**PF3D7_0817300 – Asparagine-rich antigen in Plasmodium falciparum [Q8IB09]**

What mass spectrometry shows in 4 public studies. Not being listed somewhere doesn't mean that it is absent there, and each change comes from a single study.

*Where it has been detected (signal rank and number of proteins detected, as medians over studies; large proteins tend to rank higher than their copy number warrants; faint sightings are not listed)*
- cultured cells | #890 of 3500 (1 study)
- asexual blood stage (Plasmodium falciparum with Homo sapiens) | #1500 of 5900 (1 study)
- gametocytes | #1400 of 4300 (1 study)

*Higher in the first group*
- GD1 knockout vs wild type, day 5 — Plasmodium falciparum gametocytes in cultured human red blood cells — 1.7x (n=5)

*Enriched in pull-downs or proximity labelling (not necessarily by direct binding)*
- PHD2-GFP pull-down vs control beads — GFP-trap pull-downs from nuclear extract of mixed-stage asexual Plasmodium falciparum 3D7 parasites — 8.3x (n=4)
- TAF1/BDP5-GFP pull-down vs control beads — GFP-trap pull-downs from nuclear extract of mixed-stage asexual Plasmodium falciparum 3D7 parasites — 2.7x (n=4)
- PF3D7_0306100-GFP pull-down vs control beads — GFP-trap pull-downs from nuclear extract of mixed-stage asexual Plasmodium falciparum 3D7 parasites — 9.1x (n=4)
- PF3D7_1225200-GFP pull-down vs control beads — GFP-trap pull-downs from nuclear extract of mixed-stage asexual Plasmodium falciparum 3D7 parasites — 9.9x (n=4)
- PF3D7_1451200-GFP pull-down vs control beads — GFP-trap pull-downs from nuclear extract of mixed-stage asexual Plasmodium falciparum 3D7 parasites — 7x (n=4)